Polar metabolites in microwave-fixed mouse cerebral cortex (vehicle-treated controls)

Mice were euthanized by focused microwave irradiation, which inactivates brain enzymes almost instantly and so prevents the post-mortem loss of glycogen and glucose and the build-up of lactate. Cortex was then dissected, extracted in aqueous methanol, derivatized and analysed by gas chromatography–mass spectrometry. These mice were the vehicle-injected controls in a streptozotocin diabetes experiment.

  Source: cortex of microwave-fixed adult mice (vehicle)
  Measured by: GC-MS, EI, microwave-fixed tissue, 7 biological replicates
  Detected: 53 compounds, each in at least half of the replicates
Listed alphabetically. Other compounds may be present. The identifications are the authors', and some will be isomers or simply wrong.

name	detected in
2-Oxoglutaric acid	7/7
3-Phosphoglyceric acid	7/7
Adenine	7/7
Alanine	7/7
AMP	7/7
Aspartic acid	7/7
beta-Alanine	7/7
Cholesterol	7/7
Citric acid	7/7
Creatinine	7/7
Dehydroascorbic acid	7/7
Dihydroxyacetone phosphate	7/7
Fructose	7/7
Fructose 6-phosphate	7/7
Fumaric acid	7/7
GABA	7/7
Galactosamine	6/7
Galactose	6/7
Glucosamine	6/7
Glucose	7/7
Glucose 6-phosphate	7/7
Glutamic acid	7/7
Glutamine	7/7
Glycerol 1-phosphate	7/7
Glycine	7/7
Glycogen	6/7
Isoleucine	7/7
Lactic acid	7/7
Leucine	7/7
Lysine	7/7
Malic acid	7/7
Mannose	6/7
myo-Inositol	7/7
N-Acetylaspartic acid	7/7
Nicotinamide	7/7
Palmitic acid	7/7
Pantothenic acid	7/7
Phenylalanine	7/7
Phosphoenolpyruvic acid	7/7
Phosphoric acid	7/7
Proline	7/7
Pyrophosphate	7/7
Pyruvic acid	7/7
Ribose 5-phosphate	7/7
Serine	7/7
Sorbitol	7/7
Spermidine	7/7
Stearic acid	7/7
Succinic acid	7/7
Taurine	7/7
Threonine	7/7
Tyrosine	7/7
Valine	7/7

Detected compounds span central carbon metabolism (glycolytic sugar phosphates, pyruvate, lactate, TCA-cycle acids), amino acids, glycogen and neuroactive molecules such as GABA, glutamate and taurine. Lipids such as cholesterol and stearic acid come from a polar extract and are only a partial readout.